Title: At4g24930 Thylakoid lumenal 17.9 kDa protein, chloroplastic, Arabidopsis thaliana

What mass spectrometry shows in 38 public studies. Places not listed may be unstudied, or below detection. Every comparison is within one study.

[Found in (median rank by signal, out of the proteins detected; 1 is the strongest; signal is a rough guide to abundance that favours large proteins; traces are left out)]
whole plant: #1300 of 5600 (4 studies, 450 to 2100)
shoot: #1200 of 5200 (4 studies, 750 to 1700)
leaf: #1000 of 2500 (11 studies, middle half 720 to 1200)
seedling: #1800 of 5000 (12 studies, middle half 1100 to 2400)
rosette: #2100 of 4600 (2 studies, 1500 to 2600)

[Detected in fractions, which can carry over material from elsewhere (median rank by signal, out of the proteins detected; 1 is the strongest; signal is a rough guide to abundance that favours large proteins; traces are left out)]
shoot, thylakoids: #230 of 2600 (1 study)
leaf, thylakoid membranes: #290 of 1100 (2 studies, 260 to 320)

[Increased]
24 h white light vs 0 h (etiolated) [whole seedlings of Arabidopsis thaliana Col-0 grown 3 days in the dark]: 1.5-fold (n=3)
48 h white light vs 0 h (etiolated) [whole seedlings of Arabidopsis thaliana Col-0 grown 3 days in the dark]: 2.2-fold (n=3)
72 h white light vs 0 h (etiolated) [whole seedlings of Arabidopsis thaliana Col-0 grown 3 days in the dark]: 2.8-fold (n=3)
96 h white light vs 0 h (etiolated) [whole seedlings of Arabidopsis thaliana Col-0 grown 3 days in the dark]: 2.6-fold (n=3)

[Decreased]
ciaf1-1 mutant vs wild type Col-0 [leaves of mature rosette of Arabidopsis thaliana]: 1.3-fold (n=2)
imbibed (48 h) vs after-ripened seeds, monosomal fraction [seeds of Arabidopsis thaliana accession Col-0]: quantified only in Col AR mono (n=3)
imbibed (48 h) vs after-ripened seeds, monosomal fraction [seeds of Arabidopsis thaliana accession Cvi-0]: quantified only in Cvi AR mono (n=3)
gun1-101 clpc1 double mutant (20 days) vs wild type (11 days) [seedlings of Arabidopsis thaliana Col-0]: 4.2-fold (n=3)
150 mM NaCl for 2 days vs untreated, in Col-0 [seedlings of Arabidopsis thaliana Col-0]: 1.6-fold (n=3)
var1-1 mutant vs wild type, under cold stress at 12 °C [whole Arabidopsis thaliana plants]: quantified only in WT cold (n=3)
proUBQ10::sfGFP-MfnG (OMY-producing) vs wild type [shoots of 14-day-old Arabidopsis thaliana seedlings grown on MS Gelzan plates]: 2.5-fold (n=3)
nitrogen starvation vs control with nitrogen, in atg5 knockout [Arabidopsis thaliana plants]: 5.6-fold (n=4)
nitrogen starvation vs control with nitrogen, in atg7 knockout [Arabidopsis thaliana plants]: 2.9-fold (n=4)
carbon starvation vs control with carbon, in atg8 nine-gene mutant [Arabidopsis thaliana plants]: 4.3-fold (n=4)